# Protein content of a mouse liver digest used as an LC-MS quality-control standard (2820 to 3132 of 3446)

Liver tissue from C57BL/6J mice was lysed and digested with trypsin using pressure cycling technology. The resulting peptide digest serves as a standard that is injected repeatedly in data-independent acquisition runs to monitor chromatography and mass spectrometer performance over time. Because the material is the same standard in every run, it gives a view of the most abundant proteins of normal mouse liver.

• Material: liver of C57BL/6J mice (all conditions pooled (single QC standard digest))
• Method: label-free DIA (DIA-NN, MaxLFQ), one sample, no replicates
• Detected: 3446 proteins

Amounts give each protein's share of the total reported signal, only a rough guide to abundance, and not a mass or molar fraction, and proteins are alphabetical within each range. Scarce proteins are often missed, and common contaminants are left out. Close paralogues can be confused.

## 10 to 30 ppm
• Abcb8 – Mitochondrial potassium channel ATP-binding subunit
• Acp2 – Lysosomal acid phosphatase
• Acss3 – Acyl-CoA synthetase short-chain family member 3, mitochondrial
• Ada – Adenosine deaminase
• Adck5 – Uncharacterized aarF domain-containing protein kinase 5
• Afg1l – AFG1-like ATPase
• Afg3l1 – Mitochondrial inner membrane m-AAA protease component AFG3L1
• Agfg1 – Arf-GAP domain and FG repeat-containing protein 1
• Agmo – Alkylglycerol monooxygenase
• Ago2 – Protein argonaute-2
• Anapc1 – Anaphase-promoting complex subunit 1
• Ankrd28 – Serine/threonine-protein phosphatase 6 regulatory ankyrin repeat subunit A
• Ap3s1 – AP-3 complex subunit sigma-1
• Apoa4 – Apolipoprotein A-IV
• Arhgdib – Rho GDP-dissociation inhibitor 2
• Ascc1 – Activating signal cointegrator 1 complex subunit 1
• Bag5 – BAG family molecular chaperone regulator 5
• Bclaf1 – Bcl-2-associated transcription factor 1
• Bloc1s1 – Biogenesis of lysosome-related organelles complex 1 subunit 1
• C2cd2l – Phospholipid transfer protein C2CD2L
• Carm1 – Histone-arginine methyltransferase CARM1
• Carnmt1 – Carnosine N-methyltransferase
• Cask – Peripheral plasma membrane protein CASK
• Casp7 – Caspase-7
• Cdk5 – Cyclin-dependent kinase 5
• Cfb – Complement factor B
• Chmp6 – Charged multivesicular body protein 6
• Ciao3 – Cytosolic iron-sulfur assembly component 3
• Ciapin1 – Anamorsin
• Ckap4 – Cytoskeleton-associated protein 4
• Clec4g – C-type lectin domain family 4 member G
• Cmtr1 – Cap-specific mRNA (nucleoside-2'-O-)-methyltransferase 1
• Cog8 – Conserved oligomeric Golgi complex subunit 8
• Commd9 – COMM domain-containing protein 9
• Cpped1 – Serine/threonine-protein phosphatase CPPED1
• Cul5 – Cullin-5
• Cyp7a1 – Cytochrome P450 7A1
• Dnajc5 – DnaJ homolog subfamily C member 5
• Ears2 – Nondiscriminating glutamyl-tRNA synthetase EARS2, mitochondrial
• Emc7 – Endoplasmic reticulum membrane protein complex subunit 7
• Enpp3 – Ectonucleotide pyrophosphatase/phosphodiesterase family member 3
• Esyt2 – Extended synaptotagmin-2
• Exoc2 – Exocyst complex component 2
• Exoc3 – Exocyst complex component 3
• Exoc4 – Exocyst complex component 4
• Exoc7 – Exocyst complex component 7
• Faf1 – FAS-associated factor 1
• Fcgr2 – Low affinity immunoglobulin gamma Fc region receptor II
• Fcsk – L-fucose kinase
• Flii – Protein flightless-1 homolog
• Fmo4 – Dimethylaniline monooxygenase [N-oxide-forming] 4
• Fth1 – Ferritin heavy chain
• Gripap1 – GRIP1-associated protein 1
• Hbs1l – HBS1-like protein
• Herc4 – Probable E3 ubiquitin-protein ligase HERC4
• Hyal2 – Hyaluronidase-2
• Ivns1abp – Influenza virus NS1A-binding protein homolog
• Jagn1 – Protein jagunal homolog 1
• Kif21a – Kinesin-like protein KIF21A
• Klkb1 – Plasma kallikrein
• Krt19 – Keratin, type I cytoskeletal 19
• Ldlr – Low-density lipoprotein receptor
• Lrrfip2 – Leucine-rich repeat flightless-interacting protein 2
• Map7 – Ensconsin
• Mapk14 – Mitogen-activated protein kinase 14
• Marchf5 – E3 ubiquitin-protein ligase MARCHF5
• Mecp2 – Methyl-CpG-binding protein 2
• Mfn1 – Mitofusin-1
• Mocs2 – Molybdopterin synthase catalytic subunit
• Mrps24 – Small ribosomal subunit protein uS3m
• Mrps25 – Small ribosomal subunit protein mS25
• Mrps7 – Small ribosomal subunit protein uS7m
• Mrto4 – mRNA turnover protein 4 homolog
• Myh14 – Myosin-14
• Naa25 – N-alpha-acetyltransferase 25, NatB auxiliary subunit
• Naa30 – N-alpha-acetyltransferase 30
• Nckap1 – Nck-associated protein 1
• Npl – N-acetylneuraminate lyase
• Nudcd1 – NudC domain-containing protein 1
• Nup155 – Nuclear pore complex protein Nup155
• Nup35 – Nucleoporin NUP35
• Nup58 – Nucleoporin p58/p45
• Otud4 – OTU domain-containing protein 4
• Pcna – Proliferating cell nuclear antigen
• Pde4dip – Myomegalin
• Pex7 – Peroxisomal targeting signal 2 receptor
• Pfn2 – Profilin-2
• Phka2 – Phosphorylase b kinase regulatory subunit alpha, liver isoform
• Pitpnc1 – Cytoplasmic phosphatidylinositol transfer protein 1
• Plcb3 – 1-phosphatidylinositol 4,5-bisphosphate phosphodiesterase beta-3
• Pnn – Pinin
• Polr2a – DNA-directed RNA polymerase II subunit RPB1
• Ppil1 – Peptidyl-prolyl cis-trans isomerase-like 1
• Ppm1g – Protein phosphatase 1G
• Ppp6r3 – Serine/threonine-protein phosphatase 6 regulatory subunit 3
• Prkacb – cAMP-dependent protein kinase catalytic subunit beta
• Psip1 – PC4 and SFRS1-interacting protein
• Psmb9 – Proteasome subunit beta type-9
• Rapgef4 – Rap guanine nucleotide exchange factor 4
• Reep3 – Receptor expression-enhancing protein 3
• Retreg3 – Reticulophagy regulator 3
• Sdhaf1 – Succinate dehydrogenase assembly factor 1, mitochondrial
• Sfxn3 – Sideroflexin-3
• Sigirr – Single Ig IL-1-related receptor
• Slc16a10 – Monocarboxylate transporter 10
• Slc25a44 – Solute carrier family 25 member 44
• Slc4a1 – Band 3 anion transport protein
• Snrpb2 – U2 small nuclear ribonucleoprotein B''
• Tap1 – Antigen peptide transporter 1
• Tapt1 – Transmembrane anterior posterior transformation protein 1
• Tbc1d10a – TBC1 domain family member 10A
• Thumpd1 – THUMP domain-containing protein 1
• Tjp3 – Tight junction protein ZO-3
• Tns2 – Tensin-2
• Tp53rkb – EKC/KEOPS complex subunit Tp53rkb
• Tsnax – Translin-associated protein X
• Uba3 – NEDD8-activating enzyme E1 catalytic subunit
• Ubac2 – Ubiquitin-associated domain-containing protein 2
• Ube2a – Ubiquitin-conjugating enzyme E2 A
• Ubxn7 – UBX domain-containing protein 7
• Usp19 – Ubiquitin carboxyl-terminal hydrolase 19
• Usp24 – Ubiquitin carboxyl-terminal hydrolase 24
• Vps51 – Vacuolar protein sorting-associated protein 51 homolog
• Wdr13 – WD repeat-containing protein 13
• Wdr43 – WD repeat-containing protein 43
• Xrcc5 – X-ray repair cross-complementing protein 5
• Zzef1 – Zinc finger ZZ-type and EF-hand domain-containing protein 1

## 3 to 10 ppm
• Aars2 – Alanine--tRNA ligase, mitochondrial
• Abcc3 – ATP-binding cassette sub-family C member 3
• Acsl3 – Fatty acid CoA ligase Acsl3
• Actl6a – Actin-like protein 6A
• Add3 – Gamma-adducin
• Agpat5 – 1-acyl-sn-glycerol-3-phosphate acyltransferase epsilon
• Aip – AH receptor-interacting protein
• Ankrd17 – Ankyrin repeat domain-containing protein 17
• Anp32e – Acidic leucine-rich nuclear phosphoprotein 32 family member E
• Arfgef2 – Brefeldin A-inhibited guanine nucleotide-exchange protein 2
• Arhgef12 – Rho guanine nucleotide exchange factor 12
• Aspscr1 – Tether containing UBX domain for GLUT4
• Atg5 – Autophagy protein 5
• Atp6v1d – V-type proton ATPase subunit D
• Baiap2l1 – BAR/IMD domain-containing adapter protein 2-like 1
• Bcl2l1 – Bcl-2-like protein 1
• Bco2 – Carotenoid-cleaving dioxygenase, mitochondrial
• Birc6 – Dual E2 ubiquitin-conjugating enzyme/E3 ubiquitin-protein ligase BIRC6
• Bpnt2 – Golgi-resident adenosine 3',5'-bisphosphate 3'-phosphatase
• Brcc3 – Lys-63-specific deubiquitinase BRCC36
• Bysl – Bystin
• C2cd2 – C2 domain-containing protein 2
• C8b – Complement component C8 beta chain
• Camk2d – Calcium/calmodulin-dependent protein kinase type II subunit delta
• Camk2g – Calcium/calmodulin-dependent protein kinase type II subunit gamma
• Capn7 – Calpain-7
• Cavin1 – Caveolae-associated protein 1
• Cavin2 – Caveolae-associated protein 2
• Ccdc51 – Mitochondrial potassium channel
• Cdc40 – Pre-mRNA-processing factor 17
• Cdk6 – Cyclin-dependent kinase 6
• Cdkn1b – Cyclin-dependent kinase inhibitor 1B
• Cfdp1 – Craniofacial development protein 1
• Cgnl1 – Cingulin-like protein 1
• Cherp – Calcium homeostasis endoplasmic reticulum protein
• Chid1 – Chitinase domain-containing protein 1
• Chuk – Inhibitor of nuclear factor kappa-B kinase subunit alpha
• Ciao1 – Probable cytosolic iron-sulfur protein assembly protein CIAO1
• Ciao2a – Cytosolic iron-sulfur assembly component 2A
• Cnp – 2',3'-cyclic-nucleotide 3'-phosphodiesterase
• Cog4 – Conserved oligomeric Golgi complex subunit 4
• Commd4 – COMM domain-containing protein 4
• Commd6 – COMM domain-containing protein 6
• Creld1 – Protein disulfide isomerase Creld1
• Crlf3 – Cytokine receptor-like factor 3
• Csnk2a2 – Casein kinase II subunit alpha'
• Ctif – CBP80/20-dependent translation initiation factor
• Cyp2u1 – Cytochrome P450 2U1
• Dab2 – Disabled homolog 2
• Ddhd2 – Triacylglycerol hydrolase DDHD2
• Ddx18 – ATP-dependent RNA helicase DDX18
• Ddx42 – ATP-dependent RNA helicase DDX42
• Dhx29 – ATP-dependent RNA helicase DHX29
• Dhx36 – ATP-dependent DNA/RNA helicase DHX36
• Dis3l2 – DIS3-like exonuclease 2
• Dnajc2 – DnaJ homolog subfamily C member 2
• Dpp9 – Dipeptidyl peptidase 9
• Dpy30 – Protein dpy-30 homolog
• Dsc2 – Desmocollin-2
• Eif4e2 – Eukaryotic translation initiation factor 4E type 2
• Eln – Elastin
• Enoph1 – Enolase-phosphatase E1
• Enpp1 – Ectonucleotide pyrophosphatase/phosphodiesterase family member 1
• Enpp4 – Bis(5'-adenosyl)-triphosphatase enpp4
• Eps15l1 – Epidermal growth factor receptor substrate 15-like 1
• Ergic2 – Endoplasmic reticulum-Golgi intermediate compartment protein 2
• Exoc5 – Exocyst complex component 5
• Fgf1 – Fibroblast growth factor 1
• Fnta – Protein farnesyltransferase/geranylgeranyltransferase type-1 subunit alpha
• Fuom – Fucose mutarotase
• Galns – N-acetylgalactosamine-6-sulfatase
• Gatad2a – Transcriptional repressor p66 alpha
• Gnl1 – Guanine nucleotide-binding protein-like 1
• Gosr2 – Golgi SNAP receptor complex member 2
• Gtf2i – General transcription factor II-I
• Gvin1 – Interferon-induced very large GTPase 1
• Hexim1 – Protein HEXIM1
• Hook3 – Protein Hook homolog 3
• Hspbp1 – Hsp70-binding protein 1
• Htt – Huntingtin
• Ifi204 – Interferon-activable protein 204
• Kpna2 – Importin subunit alpha-1
• Lamc1 – Laminin subunit gamma-1
• Lars2 – Probable leucine--tRNA ligase, mitochondrial
• Llgl2 – LLGL scribble cell polarity complex component 2
• Lrrc40 – Leucine-rich repeat-containing protein 40
• Lrrfip1 – Leucine-rich repeat flightless-interacting protein 1
• Macf1 – Microtubule-actin cross-linking factor 1, isoforms 1/2/3/4
• Map7d1 – MAP7 domain-containing protein 1
• Mcrip1 – Mapk-regulated corepressor-interacting protein 1
• Mgat1 – Alpha-1,3-mannosyl-glycoprotein 2-beta-N-acetylglucosaminyltransferase
• Mms19 – MMS19 nucleotide excision repair protein homolog
• Mprip – Myosin phosphatase Rho-interacting protein
• Mrpl19 – Large ribosomal subunit protein bL19m
• Mrpl24 – Large ribosomal subunit protein uL24m
• Mrpl27 – Large ribosomal subunit protein bL27m
• Mthfs – 5-formyltetrahydrofolate cyclo-ligase
• Mtrex – Exosome RNA helicase MTR4
• Mtss1 – Protein MTSS 1
• Myo1d – Unconventional myosin-Id
• Naalad2 – N-acetylated-alpha-linked acidic dipeptidase 2
• Nat10 – RNA cytidine acetyltransferase
• Ncbp1 – Nuclear cap-binding protein subunit 1
• Nfia – Nuclear factor 1 A-type
• Ngp – Neutrophilic granule protein
• Nherf2 – Na(+)/H(+) exchange regulatory cofactor NHE-RF2
• Nid2 – Nidogen-2
• Nmnat3 – Nicotinamide/nicotinic acid mononucleotide adenylyltransferase 3
• Nop2 – 28S rRNA (cytosine-C(5))-methyltransferase
• Nr3c1 – Glucocorticoid receptor
• Nudt16 – U8 snoRNA-decapping enzyme
• Nudt4 – Diphosphoinositol polyphosphate phosphohydrolase 2
• Nufip2 – FMR1-interacting protein NUFIP2
• Nup210 – Nuclear pore membrane glycoprotein 210
• Nup62 – Nuclear pore glycoprotein p62
• Ogfr – Opioid growth factor receptor
• Ogt – UDP-N-acetylglucosamine--peptide N-acetylglucosaminyltransferase 110 kDa subunit
• Otulin – Ubiquitin thioesterase otulin
• Oxnad1 – Oxidoreductase NAD-binding domain-containing protein 1
• Pald1 – Paladin
• Pck2 – Phosphoenolpyruvate carboxykinase [GTP], mitochondrial
• Pcnp – PEST proteolytic signal-containing nuclear protein
• Pds5b – Sister chromatid cohesion protein PDS5 homolog B
• Pdzd11 – PDZ domain-containing protein 11
• Pgam5 – Serine/threonine-protein phosphatase PGAM5, mitochondrial
• Phaf1 – Phagosome assembly factor 1
• Pik3c2a – Phosphatidylinositol 4-phosphate 3-kinase C2 domain-containing subunit alpha
• Pisd – Phosphatidylserine decarboxylase proenzyme, mitochondrial
• Plekha6 – Pleckstrin homology domain-containing family A member 6
• Plrg1 – Pleiotropic regulator 1
• Pnpla8 – Calcium-independent phospholipase A2-gamma
• Polr2e – DNA-directed RNA polymerases I, II, and III subunit RPABC1
• Ppil2 – RING-type E3 ubiquitin-protein ligase PPIL2
• Ppp2r5e – Serine/threonine-protein phosphatase 2A 56 kDa regulatory subunit epsilon isoform
• Ppp4r2 – Serine/threonine-protein phosphatase 4 regulatory subunit 2
• Ppp6r1 – Serine/threonine-protein phosphatase 6 regulatory subunit 1
• Prrc2c – Protein PRRC2C
• Ptk2 – Focal adhesion kinase 1
• Qrsl1 – Glutamyl-tRNA(Gln) amidotransferase subunit A, mitochondrial
• Rabggtb – Geranylgeranyl transferase type-2 subunit beta
• Ranbp10 – Ran-binding protein 10
• Rars2 – Probable arginine--tRNA ligase, mitochondrial
• Rbm10 – RNA-binding protein 10
• Rdh13 – Retinol dehydrogenase 13
• Rgl3 – Ral guanine nucleotide dissociation stimulator-like 3
• Rps6ka3 – Ribosomal protein S6 kinase alpha-3
• Rras2 – Ras-related protein R-Ras2
• Rxra – Retinoic acid receptor RXR-alpha
• Scrib – Protein scribble homolog
• Scyl2 – SCY1-like protein 2
• Seh1l – Nucleoporin SEH1
• Shc1 – SHC-transforming protein 1
• Siae – Sialate O-acetylesterase
• Slc3a2 – Amino acid transporter heavy chain SLC3A2
• Slc4a4 – Electrogenic sodium bicarbonate cotransporter 1
• Smarca4 – SWI/SNF-related matrix-associated actin-dependent regulator of chromatin subfamily A member 4
• Smarcd2 – SWI/SNF-related matrix-associated actin-dependent regulator of chromatin subfamily D member 2
• Snx7 – Sorting nexin-7
• Sqle – Squalene monooxygenase
• Ssh3 – Protein phosphatase Slingshot homolog 3
• St3gal4 – CMP-N-acetylneuraminate-beta-galactosamide-alpha-2,3-sialyltransferase 4
• Stab1 – Stabilin-1
• Stab2 – Stabilin-2
• Stam – Signal transducing adapter molecule 1
• Stat2 – Signal transducer and activator of transcription 2
• Stxbp2 – Syntaxin-binding protein 2
• Sumf2 – Inactive C-alpha-formylglycine-generating enzyme 2
• Susd2 – Sushi domain-containing protein 2
• Tatdn1 – Deoxyribonuclease TATDN1
• Tbc1d9b – TBC1 domain family member 9B
• Timmdc1 – Complex I assembly factor TIMMDC1, mitochondrial
• Tlcd4 – TLC domain-containing protein 4
• Tmem120a – Transmembrane protein 120A
• Tor1b – Torsin-1B
• Trip12 – E3 ubiquitin-protein ligase TRIP12
• Ttc1 – Tetratricopeptide repeat protein 1
• Txlna – Alpha-taxilin
• Tyw1 – S-adenosyl-L-methionine-dependent tRNA 4-demethylwyosine synthase TYW1
• Unc45a – Protein unc-45 homolog A
• Wdr91 – WD repeat-containing protein 91
• Xrcc6 – X-ray repair cross-complementing protein 6
• Yif1b – Protein YIF1B
• Yipf3 – Protein YIPF3
• Zbtb20 – Zinc finger and BTB domain-containing protein 20
• Zc3h11a – Zinc finger CCCH domain-containing protein 11A
• Znfx1 – NFX1-type zinc finger-containing protein 1